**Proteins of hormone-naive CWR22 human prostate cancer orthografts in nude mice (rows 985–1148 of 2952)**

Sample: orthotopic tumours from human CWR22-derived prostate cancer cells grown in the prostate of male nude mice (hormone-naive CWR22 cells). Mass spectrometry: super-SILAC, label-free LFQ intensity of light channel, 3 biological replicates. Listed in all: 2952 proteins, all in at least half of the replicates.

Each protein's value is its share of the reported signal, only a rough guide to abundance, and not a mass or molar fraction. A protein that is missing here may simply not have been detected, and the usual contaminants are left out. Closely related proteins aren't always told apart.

| rank | gene | accession | description | share (%) | seen in |
| --- | --- | --- | --- | --- | --- |
| 985 | PACSIN2 | Q9UNF0 | Protein kinase C and casein kinase substrate in neurons protein 2 | 0.019 | 3/3 |
| 986 | ERLIN2 | O94905 | Erlin-2 | 0.019 | 3/3 |
| 987 | TMA16 | Q96EY4 | Translation machinery-associated protein 16 | 0.019 | 3/3 |
| 988 | NME3 | Q13232 | Nucleoside diphosphate kinase 3 | 0.019 | 3/3 |
| 989 | AGPS | O00116 | Alkyldihydroxyacetonephosphate synthase, peroxisomal | 0.019 | 3/3 |
| 990 | GTF3C5 | Q9Y5Q8 | General transcription factor 3C polypeptide 5 | 0.019 | 3/3 |
| 991 | F3 | P13726 | Tissue factor | 0.019 | 3/3 |
| 992 | PCYOX1L | Q8NBM8 | Prenylcysteine oxidase 1-like | 0.019 | 3/3 |
| 993 | SNRNP200 | O75643 | U5 small nuclear ribonucleoprotein 200 kDa helicase | 0.019 | 3/3 |
| 994 | MCAT | Q8IVS2 | Malonyl-CoA-acyl carrier protein transacylase, mitochondrial | 0.019 | 3/3 |
| 995 | TBL2 | Q9Y4P3 | Transducin beta-like protein 2 | 0.019 | 3/3 |
| 996 | EMG1 | Q92979 | Ribosomal RNA small subunit methyltransferase NEP1 | 0.019 | 3/3 |
| 997 | NCBP1 | Q09161 | Nuclear cap-binding protein subunit 1 | 0.019 | 3/3 |
| 998 | DBNL | Q9UJU6 | Drebrin-like protein | 0.019 | 3/3 |
| 999 | MRPL57 | Q9BQC6 | Large ribosomal subunit protein mL63 | 0.019 | 3/3 |
| 1000 | PSMB1 | P20618 | Proteasome subunit beta type-1 | 0.019 | 3/3 |
| 1001 | EIF2S1 | P05198 | Eukaryotic translation initiation factor 2 subunit 1 | 0.019 | 3/3 |
| 1002 | UCHL5 | Q9Y5K5 | Ubiquitin carboxyl-terminal hydrolase isozyme L5 | 0.019 | 3/3 |
| 1003 | HMGCS1 | Q01581 | Hydroxymethylglutaryl-CoA synthase, cytoplasmic | 0.019 | 3/3 |
| 1004 | ZMPSTE24 | O75844 | CAAX prenyl protease 1 homolog | 0.019 | 3/3 |
| 1005 | HSPA4L | O95757 | Heat shock 70 kDa protein 4L | 0.019 | 3/3 |
| 1006 | BCS1L | Q9Y276 | Mitochondrial chaperone BCS1 | 0.019 | 3/3 |
| 1007 | CBR1 | P16152 | Carbonyl reductase [NADPH] 1 | 0.019 | 3/3 |
| 1008 | VAPB | O95292 | Vesicle-associated membrane protein-associated protein B/C | 0.019 | 3/3 |
| 1009 | DDX6 | P26196 | Probable ATP-dependent RNA helicase DDX6 | 0.019 | 3/3 |
| 1010 | ILF3 | Q12906 | Interleukin enhancer-binding factor 3 | 0.018 | 3/3 |
| 1011 | FN3K | Q9H479 | Fructosamine-3-kinase | 0.018 | 3/3 |
| 1012 | MRPS25 | P82663 | Small ribosomal subunit protein mS25 | 0.018 | 3/3 |
| 1013 | PYGB | P11216 | Glycogen phosphorylase, brain form | 0.018 | 3/3 |
| 1014 | SHTN1 | A0MZ66 | Shootin-1 | 0.018 | 3/3 |
| 1015 | FUCA1 | P04066 | Tissue alpha-L-fucosidase | 0.018 | 3/3 |
| 1016 | RPS4Y1 | P22090 | Small ribosomal subunit protein eS4, Y isoform 1 | 0.018 | 3/3 |
| 1017 | TNPO3 | Q9Y5L0 | Transportin-3 | 0.018 | 3/3 |
| 1018 | MAPRE1 | Q15691 | Microtubule-associated protein RP/EB family member 1 | 0.018 | 3/3 |
| 1019 | ELAC2 | Q9BQ52 | Zinc phosphodiesterase ELAC protein 2 | 0.018 | 3/3 |
| 1020 | FTO | Q9C0B1 | Alpha-ketoglutarate-dependent dioxygenase FTO | 0.018 | 3/3 |
| 1021 | ADPGK | Q9BRR6 | ADP-dependent glucokinase | 0.018 | 3/3 |
| 1022 | RBM47 | A0AV96 | RNA-binding protein 47 | 0.018 | 3/3 |
| 1023 | THNSL1 | Q8IYQ7 | Threonine synthase-like 1 | 0.018 | 3/3 |
| 1024 | TMX3 | Q96JJ7 | Protein disulfide-isomerase TMX3 | 0.018 | 3/3 |
| 1025 | PGP | A6NDG6 | Glycerol-3-phosphate phosphatase | 0.018 | 3/3 |
| 1026 | ATPAF1 | Q5TC12 | ATP synthase mitochondrial F1 complex assembly factor 1 | 0.018 | 3/3 |
| 1027 | EBNA1BP2 | Q99848 | Probable rRNA-processing protein EBP2 | 0.018 | 3/3 |
| 1028 | PLOD1 | Q02809 | Procollagen-lysine,2-oxoglutarate 5-dioxygenase 1 | 0.018 | 3/3 |
| 1029 | KGD4 | P82909 | Alpha-ketoglutarate dehydrogenase component 4 | 0.018 | 3/3 |
| 1030 | COQ5 | Q5HYK3 | 2-methoxy-6-polyprenyl-1,4-benzoquinol methylase, mitochondrial | 0.018 | 3/3 |
| 1031 | FAM3C | Q92520 | Protein FAM3C | 0.018 | 3/3 |
| 1032 | UTP20 | O75691 | Small subunit processome component 20 homolog | 0.018 | 3/3 |
| 1033 | ADNP | Q9H2P0 | Activity-dependent neuroprotector homeobox protein | 0.018 | 3/3 |
| 1034 | RFC5 | P40937 | Replication factor C subunit 5 | 0.018 | 3/3 |
| 1035 | ZFPL1 | O95159 | Zinc finger protein-like 1 | 0.018 | 3/3 |
| 1036 | USP14 | P54578 | Ubiquitin carboxyl-terminal hydrolase 14 | 0.018 | 3/3 |
| 1037 | FLOT1 | O75955 | Flotillin-1 | 0.018 | 3/3 |
| 1038 | LEMD2 | Q8NC56 | LEM domain-containing protein 2 | 0.018 | 3/3 |
| 1039 | BAX | Q07812 | Apoptosis regulator BAX | 0.018 | 3/3 |
| 1040 | HIBCH | Q6NVY1 | 3-hydroxyisobutyryl-CoA hydrolase, mitochondrial | 0.018 | 3/3 |
| 1041 | NDUFA7 | O95182 | NADH dehydrogenase [ubiquinone] 1 alpha subcomplex subunit 7 | 0.018 | 3/3 |
| 1042 | ITGAV | P06756 | Integrin alpha-V | 0.018 | 3/3 |
| 1043 | STEAP4 | Q687X5 | Metalloreductase STEAP4 | 0.018 | 3/3 |
| 1044 | SEC24B | O95487 | Protein transport protein Sec24B | 0.018 | 3/3 |
| 1045 | PRMT5 | O14744 | Protein arginine N-methyltransferase 5 | 0.018 | 3/3 |
| 1046 | PBLD | P30039 | Phenazine biosynthesis-like domain-containing protein | 0.018 | 3/3 |
| 1047 | MRPL23 | Q16540 | Large ribosomal subunit protein uL23m | 0.018 | 3/3 |
| 1048 | TECR | Q9NZ01 | Very-long-chain enoyl-CoA reductase | 0.018 | 3/3 |
| 1049 | MRPL24 | Q96A35 | Large ribosomal subunit protein uL24m | 0.018 | 3/3 |
| 1050 | ADI1 | Q9BV57 | Acireductone dioxygenase | 0.018 | 3/3 |
| 1051 | PRXL2A | Q9BRX8 | Peroxiredoxin-like 2A | 0.018 | 3/3 |
| 1052 | PNKP | Q96T60 | Bifunctional polynucleotide phosphatase/kinase | 0.018 | 3/3 |
| 1053 | DBR1 | Q9UK59 | Lariat debranching enzyme | 0.018 | 3/3 |
| 1054 | MEPCE | Q7L2J0 | 7SK snRNA methylphosphate capping enzyme | 0.018 | 3/3 |
| 1055 | HNRNPH2 | P55795 | Heterogeneous nuclear ribonucleoprotein H2 | 0.018 | 3/3 |
| 1056 | HMGCS2 | P54868 | Hydroxymethylglutaryl-CoA synthase, mitochondrial | 0.017 | 3/3 |
| 1057 | CAP1 | Q01518 | Adenylyl cyclase-associated protein 1 | 0.017 | 3/3 |
| 1058 | PSMD12 | O00232 | 26S proteasome non-ATPase regulatory subunit 12 | 0.017 | 3/3 |
| 1059 | DPYSL2 | Q16555 | Dihydropyrimidinase-related protein 2 | 0.017 | 3/3 |
| 1060 | RPRD2 | Q5VT52 | Regulation of nuclear pre-mRNA domain-containing protein 2 | 0.017 | 3/3 |
| 1061 | SLC27A3 | Q5K4L6 | Long-chain fatty acid transport protein 3 | 0.017 | 3/3 |
| 1062 | GNS | P15586 | N-acetylglucosamine-6-sulfatase | 0.017 | 3/3 |
| 1063 | YWHAH | Q04917 | 14-3-3 protein eta | 0.017 | 3/3 |
| 1064 | TSNAX | Q99598 | Translin-associated protein X | 0.017 | 3/3 |
| 1065 | NDUFAF2 | Q8N183 | NADH dehydrogenase [ubiquinone] 1 alpha subcomplex assembly factor 2 | 0.017 | 3/3 |
| 1066 | METAP1 | P53582 | Methionine aminopeptidase 1 | 0.017 | 3/3 |
| 1067 | MAGT1 | Q9H0U3 | Dolichyl-diphosphooligosaccharide--protein glycosyltransferase subunit MAGT1 | 0.017 | 3/3 |
| 1068 | GTF3C4 | Q9UKN8 | General transcription factor 3C polypeptide 4 | 0.017 | 3/3 |
| 1069 | ATP5PF | P18859 | ATP synthase peripheral stalk subunit F6, mitochondrial | 0.017 | 3/3 |
| 1070 | LSM4 | Q9Y4Z0 | U6 snRNA-associated Sm-like protein LSm4 | 0.017 | 2/3 |
| 1071 | SCO1 | O75880 | Protein SCO1 homolog, mitochondrial | 0.017 | 3/3 |
| 1072 | AP3D1 | O14617 | AP-3 complex subunit delta-1 | 0.017 | 3/3 |
| 1073 | DNAJC13 | O75165 | DnaJ homolog subfamily C member 13 | 0.017 | 3/3 |
| 1074 | MRPS26 | Q9BYN8 | Small ribosomal subunit protein mS26 | 0.017 | 3/3 |
| 1075 | ALG2 | Q9H553 | Alpha-1,3/1,6-mannosyltransferase ALG2 | 0.017 | 3/3 |
| 1076 | OPLAH | O14841 | 5-oxoprolinase | 0.017 | 3/3 |
| 1077 | AARS2 | Q5JTZ9 | Alanine--tRNA ligase, mitochondrial | 0.017 | 3/3 |
| 1078 | UNC45A | Q9H3U1 | Protein unc-45 homolog A | 0.017 | 3/3 |
| 1079 | ELAVL1 | Q15717 | ELAV-like protein 1 | 0.017 | 2/3 |
| 1080 | NUP85 | Q9BW27 | Nuclear pore complex protein Nup85 | 0.017 | 3/3 |
| 1081 | WDR1 | O75083 | WD repeat-containing protein 1 | 0.017 | 3/3 |
| 1082 | SPTBN2 | O15020 | Spectrin beta chain, non-erythrocytic 2 | 0.017 | 3/3 |
| 1083 | PANK4 | Q9NVE7 | 4'-phosphopantetheine phosphatase | 0.017 | 3/3 |
| 1084 | PEX11B | O96011 | Peroxisomal membrane protein 11B | 0.017 | 3/3 |
| 1085 | DHX36 | Q9H2U1 | ATP-dependent DNA/RNA helicase DHX36 | 0.017 | 3/3 |
| 1086 | SMC2 | O95347 | Structural maintenance of chromosomes protein 2 | 0.017 | 3/3 |
| 1087 | HSDL2 | Q6YN16 | Hydroxysteroid dehydrogenase-like protein 2 | 0.017 | 3/3 |
| 1088 | NUP54 | Q7Z3B4 | Nucleoporin p54 | 0.017 | 3/3 |
| 1089 | MRPL2 | Q5T653 | Large ribosomal subunit protein uL2m | 0.016 | 3/3 |
| 1090 | CDK4 | P11802 | Cyclin-dependent kinase 4 | 0.016 | 3/3 |
| 1091 | MRPL28 | Q13084 | Large ribosomal subunit protein bL28m | 0.016 | 3/3 |
| 1092 | SCARB1 | Q8WTV0 | Scavenger receptor class B member 1 | 0.016 | 3/3 |
| 1093 | CRYL1 | Q9Y2S2 | Lambda-crystallin homolog | 0.016 | 3/3 |
| 1094 | AARSD1 | Q9BTE6 | Alanyl-tRNA editing protein Aarsd1 | 0.016 | 3/3 |
| 1095 | TMEM214 | Q6NUQ4 | Transmembrane protein 214 | 0.016 | 3/3 |
| 1096 | CDK1 | P06493 | Cyclin-dependent kinase 1 | 0.016 | 3/3 |
| 1097 | PVR | P15151 | Poliovirus receptor | 0.016 | 3/3 |
| 1098 | STXBP2 | Q15833 | Syntaxin-binding protein 2 | 0.016 | 3/3 |
| 1099 | STX5 | Q13190 | Syntaxin-5 | 0.016 | 3/3 |
| 1100 | TSR1 | Q2NL82 | Pre-rRNA-processing protein TSR1 homolog | 0.016 | 3/3 |
| 1101 | SELENBP1 | Q13228 | Methanethiol oxidase | 0.016 | 3/3 |
| 1102 | UBXN6 | Q9BZV1 | UBX domain-containing protein 6 | 0.016 | 3/3 |
| 1103 | NDUFB11 | Q9NX14 | NADH dehydrogenase [ubiquinone] 1 beta subcomplex subunit 11, mitochondrial | 0.016 | 3/3 |
| 1104 | TRIM4 | Q9C037 | E3 ubiquitin-protein ligase TRIM4 | 0.016 | 3/3 |
| 1105 | POLB | P06746 | DNA polymerase beta | 0.016 | 3/3 |
| 1106 | F11R | Q9Y624 | Junctional adhesion molecule A | 0.016 | 3/3 |
| 1107 | PUS1 | Q9Y606 | Pseudouridylate synthase 1 homolog | 0.016 | 3/3 |
| 1108 | SSBP1 | Q04837 | Single-stranded DNA-binding protein, mitochondrial | 0.016 | 3/3 |
| 1109 | CCDC124 | Q96CT7 | Coiled-coil domain-containing protein 124 | 0.016 | 3/3 |
| 1110 | EIF5B | O60841 | Eukaryotic translation initiation factor 5B | 0.016 | 3/3 |
| 1111 | PYM1 | Q9BRP8 | Partner of Y14 and mago | 0.016 | 3/3 |
| 1112 | RRP1 | P56182 | Ribosomal RNA processing protein 1 homolog A | 0.016 | 3/3 |
| 1113 | NDUFB3 | O43676 | NADH dehydrogenase [ubiquinone] 1 beta subcomplex subunit 3 | 0.016 | 2/3 |
| 1114 | PAPSS1 | O43252 | Bifunctional 3'-phosphoadenosine 5'-phosphosulfate synthase 1 | 0.016 | 3/3 |
| 1115 | MBOAT7 | Q96N66 | Membrane-bound acylglycerophosphatidylinositol O-acyltransferase MBOAT7 | 0.016 | 3/3 |
| 1116 | PRRC1 | Q96M27 | Protein PRRC1 | 0.016 | 3/3 |
| 1117 | RPA3 | P35244 | Replication protein A 14 kDa subunit | 0.016 | 3/3 |
| 1118 | RRBP1 | Q9P2E9 | Ribosome-binding protein 1 | 0.016 | 3/3 |
| 1119 | MYADM | Q96S97 | Myeloid-associated differentiation marker | 0.016 | 3/3 |
| 1120 | ITPA | Q9BY32 | Inosine triphosphate pyrophosphatase | 0.016 | 3/3 |
| 1121 | TMED7/TICAM2 | Q9Y3B3 | Transmembrane emp24 domain-containing protein 7 | 0.016 | 3/3 |
| 1122 | TACO1 | Q9BSH4 | Translational activator of cytochrome c oxidase 1 | 0.016 | 3/3 |
| 1123 | KPNA2 | P52292 | Importin subunit alpha-1 | 0.016 | 3/3 |
| 1124 | MOV10 | Q9HCE1 | Helicase MOV-10 | 0.016 | 3/3 |
| 1125 | HBS1L | Q9Y450 | HBS1-like protein | 0.016 | 3/3 |
| 1126 | NDUFA3 | O95167 | NADH dehydrogenase [ubiquinone] 1 alpha subcomplex subunit 3 | 0.016 | 3/3 |
| 1127 | GPX1 | P07203 | Glutathione peroxidase 1 | 0.016 | 3/3 |
| 1128 | STXBP3 | O00186 | Syntaxin-binding protein 3 | 0.016 | 3/3 |
| 1129 | MTCH2 | Q9Y6C9 | Mitochondrial carrier homolog 2 | 0.016 | 2/3 |
| 1130 | TOMM7 | Q9P0U1 | Mitochondrial import receptor subunit TOM7 homolog | 0.016 | 3/3 |
| 1131 | PRPF4 | O43172 | U4/U6 small nuclear ribonucleoprotein Prp4 | 0.016 | 3/3 |
| 1132 | PGRMC2 | O15173 | Membrane-associated progesterone receptor component 2 | 0.016 | 3/3 |
| 1133 | GPT2 | Q8TD30 | Alanine aminotransferase 2 | 0.016 | 3/3 |
| 1134 | RRP8 | O43159 | Ribosomal RNA-processing protein 8 | 0.016 | 3/3 |
| 1135 | AAAS | Q9NRG9 | Aladin | 0.016 | 3/3 |
| 1136 | SSH3 | Q8TE77 | Protein phosphatase Slingshot homolog 3 | 0.016 | 3/3 |
| 1137 | ILKAP | Q9H0C8 | Integrin-linked kinase-associated serine/threonine phosphatase 2C | 0.016 | 3/3 |
| 1138 | TSN | Q15631 | Translin | 0.016 | 3/3 |
| 1139 | ASB9 | Q96DX5 | Ankyrin repeat and SOCS box protein 9 | 0.016 | 2/3 |
| 1140 | ACBD5 | Q5T8D3 | Acyl-CoA-binding domain-containing protein 5 | 0.016 | 3/3 |
| 1141 | PPT1 | P50897 | Palmitoyl-protein thioesterase 1 | 0.016 | 3/3 |
| 1142 | AGRN | O00468 | Agrin | 0.015 | 3/3 |
| 1143 | G3BP1 | Q13283 | Ras GTPase-activating protein-binding protein 1 | 0.015 | 3/3 |
| 1144 | QTRT1 | Q9BXR0 | Queuine tRNA-ribosyltransferase catalytic subunit 1 | 0.015 | 3/3 |
| 1145 | NDUFV3 | P56181 | NADH dehydrogenase [ubiquinone] flavoprotein 3, mitochondrial | 0.015 | 3/3 |
| 1146 | GRSF1 | Q12849 | G-rich sequence factor 1 | 0.015 | 3/3 |
| 1147 | WDR77 | Q9BQA1 | Methylosome protein WDR77 | 0.015 | 3/3 |
| 1148 | SRP68 | Q9UHB9 | Signal recognition particle subunit SRP68 | 0.015 | 3/3 |